Ptprcap (Protein tyrosine phosphatase receptor type C-associated protein), Mus musculus [Q64697]

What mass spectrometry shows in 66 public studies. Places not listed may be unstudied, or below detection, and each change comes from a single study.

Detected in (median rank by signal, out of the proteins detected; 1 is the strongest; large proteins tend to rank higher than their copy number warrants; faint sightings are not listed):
γδT17 cells; no. 490 of 6100 (1 study)
CD4+ T cells; no. 520 of 5900 (6 studies, 250 to 1500)
thymus; no. 740 of 7800 (3 studies, 560 to 1100)
splenic CD4+ T cells; no. 460 of 1700 (1 study)
forearm bone; no. 1000 of 6400 (1 study)
spleen; no. 1100 of 7500 (9 studies, middle half 800 to 2100)
femur; no. 1000 of 6200 (1 study)
CD8+ T cells; no. 1200 of 6700 (12 studies, middle half 770 to 2200)
pelvis; no. 1200 of 6100 (1 study)
T-cell blasts; no. 1000 of 4100 (1 study)
marginal zone B cells; no. 1200 of 4900 (1 study)
splenic marginal zone B cells; no. 1200 of 4900 (1 study)
induced regulatory T cells; no. 1100 of 3800 (1 study)
spleen T cells; no. 1000 of 3300 (1 study)
naive CD4+ T cells; no. 1200 of 3800 (3 studies, 1000 to 1500)
cytotoxic T cells; no. 1700 of 6600 (5 studies, 830 to 2400)
activated splenocytes; no. 1700 of 5000 (1 study)
bone marrow pro/pre-B cells; no. 1600 of 4200 (1 study)
natural killer cells; no. 1800 of 4600 (1 study)
calvaria; no. 1900 of 4600 (1 study)
naive CD8+ T cells; no. 2100 of 4700 (2 studies, 970 to 3200)
activated CD4+ T cells; no. 2100 of 4600 (2 studies, 2000 to 2200)
T cells; no. 2400 of 5700 (2 studies, 2300 to 2400)
activated T cells; no. 1500 of 2300 (1 study)
activated B cells; no. 3100 of 7800 (2 studies, 2000 to 4100)
Th2 cells; no. 3000 of 7200 (2 studies, 1400 to 4500)
B cells; no. 3000 of 6800 (2 studies, 1200 to 4900)
mast cells; no. 3100 of 6600 (1 study)
spleen B cells; no. 3000 of 5900 (2 studies, 1700 to 4400)
blood progenitor cells; no. 4800 of 8300 (1 study)
lung; no. 5200 of 8500 (2 studies, 4600 to 5800)
colon; no. 5400 of 8800 (3 studies, 1200 to 5500)
intestine; no. 5300 of 8000 (1 study)

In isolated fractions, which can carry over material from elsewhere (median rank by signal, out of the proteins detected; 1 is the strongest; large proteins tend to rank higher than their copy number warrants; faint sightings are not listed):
T-cell blasts, T-cell immunological synaptosomes; no. 120 of 3300 (1 study)
induced regulatory T cells, cell surface; no. 110 of 2400 (1 study)
T-cell blasts, exosomes; no. 230 of 3100 (1 study)
bone marrow, membranes; no. 2300 of 8500 (1 study)

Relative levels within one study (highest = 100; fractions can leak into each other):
thymus 100, spleen 69, lung 19

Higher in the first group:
livers of adult female mice after 24 h fasting; hepatocyte Tsc1 knockout with RagA GTP vs wild type: 1.5× (n=4)
cultured primary mouse mast cells; IL-4 vs untreated: 3.5× (n=4)
cultured primary mouse mast cells; IgE and IL-4 vs untreated: 4.6× (n=4)
cultured primary mouse mast cells; IL-4 and IL-33 vs untreated: 2.4× (n=4)
cultured primary mouse mast cells; IgE, IL-4 and IL-33 vs untreated: 1.7× (n=4)
spleen of C57BL/6J mice; 4 weeks vs 1 week of age: 4.1× (n=10)
flow-sorted splenic CD4+ T cells from Plasmodium chabaudi-infected mice at day 6 of infection; activated (CD11a-positive) vs control (CD11a-negative) CD4+ T cells, in wild-type mice: 1.8× (n=3)
flow-sorted splenic CD4+ T cells from Plasmodium chabaudi-infected mice at day 6 of infection; activated (CD11a-positive) vs control (CD11a-negative) CD4+ T cells, in P2rx7 knockout mice: 1.6× (n=3)

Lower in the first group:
splenic follicular B cells from mice, sorted and activated in culture with anti-IgM and IL-4 for 24 h; Myc knockout vs control: 6.4× (n=3)
primary B cells from mouse lymph nodes, activated in culture; LPS + IL-4 stimulation vs naive: 1.8× (n=3)
CD19+ B cells sorted from lymph nodes of adult C57BL/6 mice; LPS and IL-4 (24 h) vs naive: 2.3× (n=3)
splenic CD23+ B cells from mice, purified and stimulated in vitro; TLR9 ligand added vs none, in wild-type B cells stimulated with anti-IgM and anti-CD40: 1.5× (n=4)
splenic CD23+ B cells from mice, purified and stimulated in vitro; TLR9 ligand added vs none, in Rock1 knockout B cells stimulated with anti-IgM and anti-CD40: 1.5× (n=4)
B cells purified from lymph nodes of adult C57BL/6 mice; anti-IgM (40 h) vs naive: 1.6× (n=3)
B cells purified from lymph nodes of adult C57BL/6 mice; anti-IgM + anti-CD40 (40 h) vs naive: 2.8× (n=3)
membrane fraction of bone marrow cells from INR leukemic mice co-cultured with bone marrow endothelial cells; Compound 27 Elovl1 inhibitor (7 days) vs vehicle: 1.9× (n=3)
sorted CD45-intermediate B220-intermediate IgM-negative pro- and pre-B cell precursors from bone marrow of mice; leukemia with homozygous mutant IL7R vs control pro/pre-B cells: 1.8× (n=3)
Lin-negative leukemia stem cells sorted from spleens of leukemic mice; Slc6a6 (TauT) knockout vs wild type: 2.1× (n=5)

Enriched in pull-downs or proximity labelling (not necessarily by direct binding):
Strep-Tactin pull-downs from short-term expanded primary CD4+ T cells of mice; CD5-OST pull-down vs wild-type control pull-down, anti-CD3 and anti-CD4 stimulation for 300 s: 3.5× (n=3)
Strep-Tactin pull-downs from primary CD4+ T cells of mice; CD2-OST pull-down vs untagged wild-type control, non-stimulated: 6.3× (n=3)
anti-CD5 pull-downs from mouse thymocytes; CD5 pull-down from wild-type vs Cd5-knockout thymocytes, both pervanadate-treated: 2.5× (n=8)

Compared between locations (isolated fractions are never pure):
Mus musculus T-cell blasts; TIS vs parental cell lysate: 28× higher (n=3)
Mus musculus T-cell blasts; exosomes vs parental cell lysate: 8.9× higher (n=3)
Mus musculus T-cell blasts; TIS vs parental cell lysate: 23× higher (n=3)
Mus musculus T-cell blasts; exosomes vs parental cell lysate: 14× higher (n=3)